# yeaD (Putative glucose-6-phosphate 1-epimerase) in Escherichia coli

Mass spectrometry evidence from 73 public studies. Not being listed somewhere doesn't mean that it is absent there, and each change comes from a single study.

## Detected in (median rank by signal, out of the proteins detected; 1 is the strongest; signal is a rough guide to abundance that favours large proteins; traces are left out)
- cultured cells (Escherichia coli with Piromyces finnis); no. 270 of 1600 (1 study)
- cultured cells (Escherichia coli with Eggerthella lenta); no. 310 of 1300 (1 study)
- cultured cells (Escherichia coli with Escherichia phage hildybeyeler); no. 460 of 2400 (1 study)
- cultured cells; no. 390 of 1700 (62 studies, middle half 260 to 520)
- cultured cells (Escherichia coli with Escherichia virus T7); no. 560 of 2700 (1 study)
- adhered cells; no. 390 of 1000 (1 study)
- biofilm; no. 560 of 2100 (2 studies, 540 to 590)
- SNU-C5 cells (Homo sapiens with Escherichia coli); no. 3800 of 9100 (1 study)

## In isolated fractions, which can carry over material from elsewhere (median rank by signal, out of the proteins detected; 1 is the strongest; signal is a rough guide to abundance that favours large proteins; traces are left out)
- cultured cells, soluble fraction; no. 360 of 2100 (1 study)
- cultured cells, insoluble fraction; no. 500 of 2100 (1 study)

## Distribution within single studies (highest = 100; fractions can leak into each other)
- fractions of cultured cells: Tris-soluble fraction 100

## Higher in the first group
- dnaKJ and lon deletion vs wild type [Escherichia coli MG1655 cells grown in LB]: 1.5-fold (n=2)
- editing-deficient IleRS vs wild-type IleRS, both with clpB deletion and valine added [Escherichia coli K-12 cells]: 1.8-fold (n=4)
- editing-deficient IleRS vs wild-type IleRS, both with clpB deletion and norvaline added [Escherichia coli K-12 cells]: 1.6-fold (n=4)
- valine added vs no addition, editing-deficient IleRS with clpB deletion [Escherichia coli K-12 cells]: 1.7-fold (n=4)
- norvaline added vs no addition, editing-deficient IleRS with clpB deletion [Escherichia coli K-12 cells]: 1.8-fold (n=4)
- miaA deletion vs wild type [extraintestinal pathogenic Escherichia coli strain UTI89 grown in LB to mid-log phase]: 1.6-fold (n=3)
- rpoB H526Y mutant vs wild type [Escherichia coli MG1655 cultures grown to mid-log phase]: 3.2-fold (n=3)
- early stationary phase vs exponential phase [Escherichia coli K-12 DH5α cells grown in M9LB medium]: 1.4-fold (n=3)
- exponential phase vs lag phase [OOPS interphase (protein-RNA adducts) from UV-cross-linked Escherichia coli K-12 DH5α cells grown in M9LB medium]: 1.4-fold (n=3)
- hfq deletion vs wild type [Escherichia coli K-12 MG1655 cells grown in Gutnick minimal medium and nitrogen-starved for 24 h]: 1.5-fold (n=3)
- 5x rnpA49 amplification vs rnpA49 parent, both at 40 C [Escherichia coli K-12 MG1655 cultures]: 1.9-fold (n=2)
- 2,2'-dipyridyl (iron chelation) vs no chelator, in tusA deletion [Escherichia coli BW25113 cells grown anaerobically in LB with nitrate]: 1.8-fold (n=3)
- 0.95 mM glyphosate from start (chronic) vs vehicle control [Escherichia coli K-12 MG1655 cultures in minimal medium]: 2.2-fold (n=3)
- 0.95 mM glyphosate added at 4 h (acute) vs vehicle control [Escherichia coli K-12 MG1655 cultures in minimal medium]: 2.6-fold (n=3)
- evolved K4Me1 vs K4e parental strain [engineered formatotrophic Escherichia coli K4 strains]: 2.8-fold (n=3)
- evolved K4Me2 vs K4e parental strain [engineered formatotrophic Escherichia coli K4 strains]: 1.8-fold (n=3)
- 0.5 mM IPTG vs no IPTG, phaB plasmid [engineered E. coli strain MX203 cultures]: 1.6-fold (n=3)
- EPEC-0 infection (2 h) vs uninfected [human SNU-C5 colorectal cancer cells]: 26-fold (n=2)
- EPEC-1 infection (2 h) vs uninfected [human SNU-C5 colorectal cancer cells]: 130-fold (n=2)
- EPEC-2 infection (2 h) vs uninfected [human SNU-C5 colorectal cancer cells]: 110-fold (n=2)
- EPEC-1 TirAA infection (2 h) vs uninfected [human SNU-C5 colorectal cancer cells]: 170-fold (n=2)

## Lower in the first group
- L31 deletion vs wild type [Escherichia coli K-12 MG1655 cells]: 2-fold (n=3)
- aerobic vs anaerobic growth, wild type [uropathogenic Escherichia coli CFT073 cells grown in MOPS glucose minimal medium]: 3-fold (n=3)
- aerobic vs anaerobic growth, wild type [Escherichia coli K-12 MG1655 cells grown in MOPS glucose minimal medium]: 1.6-fold (n=3)
- 90 min outgrowth vs stationary phase (0 min) [Escherichia coli K-12 cells growing in LB]: 5-fold (n=2)
- sdsR deletion vs wild type [Escherichia coli K-12 MG1655 cells grown in Gutnick minimal medium and nitrogen-starved for 24 h]: 1.3-fold (n=3)
- nitroxoline-resistant mutant M10 vs wild type [Escherichia coli ATCC 25922 grown to early stationary phase in Mueller-Hinton broth]: 3.9-fold (n=4)
- 5x rnpA49 amplification vs rnpA49 parent, both at 30 C [Escherichia coli K-12 MG1655 cultures]: 1.6-fold (n=2)
- mnmA deletion vs wild type [Escherichia coli BW25113 cells grown anaerobically in LB with nitrate]: 1.9-fold (n=3)
- corramycin (0.125x MIC) vs DMSO [Escherichia coli ATCC 25922 cells grown in LB to early stationary phase]: 1.7-fold (n=4)
- Resc4 expression vs natural metC expression [soluble fraction of E. coli delta metC cells grown in minimal medium to stationary phase]: 2-fold (n=3)

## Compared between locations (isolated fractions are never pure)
- Tris/Triton X-100-soluble fraction vs Tris-soluble fraction [Escherichia coli K-12 MG1655 cells grown in LB to early stationary phase]: quantified only in Tris-soluble (n=3)
- outer membrane vesicles vs parent whole bacteria [Escherichia coli cultured cells]: 470-fold lower (n=3)